## At1g67350 At1g67350, Arabidopsis thaliana [AT1G67350]

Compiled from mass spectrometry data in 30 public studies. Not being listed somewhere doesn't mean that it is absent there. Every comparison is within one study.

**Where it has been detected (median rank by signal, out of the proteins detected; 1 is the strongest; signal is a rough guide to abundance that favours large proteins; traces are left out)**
• seed | no. 1500 of 7800 (1 study)
• mature pollen | no. 1100 of 3700 (1 study)
• leaf | no. 1000 of 2300 (8 studies, middle half 860 to 1200)
• whole plant | no. 1700 of 4600 (4 studies, 1600 to 2600)
• embryo | no. 1200 of 1900 (1 study)
• seedling | no. 1800 of 4500 (10 studies, middle half 1200 to 2500)
• dry seed | no. 1700 of 2800 (1 study)
• root | no. 3000 of 6600 (3 studies, 2100 to 4100)
• shoot | no. 2500 of 3700 (1 study)

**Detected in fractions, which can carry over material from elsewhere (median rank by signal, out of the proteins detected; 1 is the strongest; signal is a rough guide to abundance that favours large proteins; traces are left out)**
• leaf, thylakoid membranes | no. 540 of 2000 (1 study)

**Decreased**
• whole seedlings of Arabidopsis thaliana Col-0 grown 3 days in the dark; 24 h white light vs 0 h (etiolated): 1.8× (n=3)
• whole seedlings of Arabidopsis thaliana Col-0 grown 3 days in the dark; 48 h white light vs 0 h (etiolated): 2× (n=3)